**Outer membrane protein assembly factor BamB (bamB), Escherichia coli**

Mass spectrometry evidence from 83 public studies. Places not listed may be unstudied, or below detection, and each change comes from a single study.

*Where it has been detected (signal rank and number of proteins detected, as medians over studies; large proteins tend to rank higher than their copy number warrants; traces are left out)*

adhered cells [#200 of 1000 (1 study)]
biofilm [#390 of 2100 (2 studies, 360 to 420)]
cultured cells (Escherichia coli with Piromyces finnis) [#380 of 1600 (1 study)]
cultured cells [#410 of 1700 (64 studies, middle half 340 to 520)]
cultured cells (Escherichia coli with Escherichia phage hildybeyeler) [#550 of 2400 (1 study)]
cultured cells (Escherichia coli with Escherichia virus T7) [#720 of 2700 (1 study)]
cultured cells (Escherichia coli with Eggerthella lenta) [#520 of 1300 (1 study)]
SNU-C5 cells (Homo sapiens with Escherichia coli) [#5500 of 9100 (1 study)]

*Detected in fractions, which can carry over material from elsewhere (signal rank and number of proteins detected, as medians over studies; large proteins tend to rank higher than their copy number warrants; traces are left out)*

cultured cells, membrane vesicles, gradient fraction 8 [#19 of 2000 (1 study)]
cultured cells, membrane vesicles [#18 of 1500 (1 study)]
cultured cells, membrane vesicles, gradient fraction 10 [#18 of 1100 (1 study)]
cultured cells, membrane vesicles, gradient fraction 7 [#25 of 2000 (1 study)]
cultured cells, outer membrane [#15 of 400 (1 study)]
cultured cells, membrane vesicles, gradient fraction 11 [#33 of 1900 (1 study)]
cultured cells, membrane vesicles, gradient fraction 6 [#50 of 2000 (1 study)]
cultured cells, membranes [#69 of 1600 (2 studies, 48 to 90)]
cultured cells, membrane vesicles, gradient fraction 5 [#110 of 2000 (1 study)]
cultured cells, outer membrane vesicles [#39 of 210 (1 study)]
cultured cells, biomineralized gold nanoparticles [#45 of 230 (1 study)]
cultured cells, cell surface [#100 of 700 (1 study)]
cultured cells, membrane vesicles, gradient fraction 4 [#190 of 2000 (1 study)]
cultured cells, Tris/Triton X-100-soluble fraction [#130 of 820 (1 study)]
cultured cells, insoluble fraction [#200 of 2000 (2 studies, 130 to 280)]
cultured cells, 50S ribosomal particles [#160 of 860 (1 study)]
cultured cells, extracellular vesicles [#160 of 660 (2 studies, 95 to 220)]
cultured cells, Tris/SDS-soluble fraction [#170 of 650 (1 study)]
cultured cells, 40S particles [#220 of 1000 (1 study)]

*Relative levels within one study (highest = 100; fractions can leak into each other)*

fractions of cultured cells: membrane vesicles 100, membrane vesicles, gradient fraction 8 96, membrane vesicles, gradient fraction 10 91, membrane vesicles, gradient fraction 7 72, down to membrane vesicles, gradient fraction 2 11
fractions of cultured cells: Tris/Triton X-100-soluble fraction 100, Tris/SDS-soluble fraction 61

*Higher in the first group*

Escherichia coli K-12 cells growing in LB | 90 min outgrowth vs stationary phase (0 min) | 2.3-fold (n=2)
Escherichia coli K-12 MG1655 cells grown in Gutnick minimal medium and nitrogen-starved for 24 h | hfq deletion vs wild type | 1.5-fold (n=3)
Escherichia coli K-12 MG1655 cultures | 5x rnpA49 amplification vs rnpA49 parent, both at 30 C | 1.3-fold (n=2)
Escherichia coli BW25113 cells grown anaerobically in LB with nitrate | tusA deletion vs wild type | 1.5-fold (n=3)
human SNU-C5 colorectal cancer cells | EPEC-0 infection (2 h) vs uninfected | 3.2-fold (n=2)
human SNU-C5 colorectal cancer cells | EPEC-1 infection (2 h) vs uninfected | 13-fold (n=2)
human SNU-C5 colorectal cancer cells | EPEC-2 infection (2 h) vs uninfected | 9.4-fold (n=2)
human SNU-C5 colorectal cancer cells | EPEC-1 TirAA infection (2 h) vs uninfected | 14-fold (n=2)

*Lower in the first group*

Escherichia coli K-12 MG1655 cultures | 5x rnpA49 amplification vs rnpA49 parent, both at 40 C | 2.8-fold (n=2)

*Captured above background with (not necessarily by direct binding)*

anti-FLAG pull-downs from Escherichia coli K12 lysate with TEV elution | RpoB-SPA pull-down vs untagged K12 mock pull-down | 2.3-fold (n=3, technical repeats)
pull-downs from Escherichia coli MG1655 lysate with immobilized DXPS-ABP 1 adducts | DXPS-ABP 1 adduct pull-down vs biotin control | 2.4-fold (n=3, technical repeats)

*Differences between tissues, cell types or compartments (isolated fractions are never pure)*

Escherichia coli K-12 MG1655 cells grown in LB to early stationary phase | Tris/Triton X-100-soluble fraction vs Tris-soluble fraction | quantified only in Triton-soluble (n=3)
Escherichia coli K-12 MG1655 cells grown in LB to early stationary phase | Tris/SDS-soluble fraction vs Tris-soluble fraction | quantified only in SDS-soluble (n=3)
Escherichia coli cultured cells | outer membrane vesicles vs parent whole bacteria | 110-fold higher (n=3)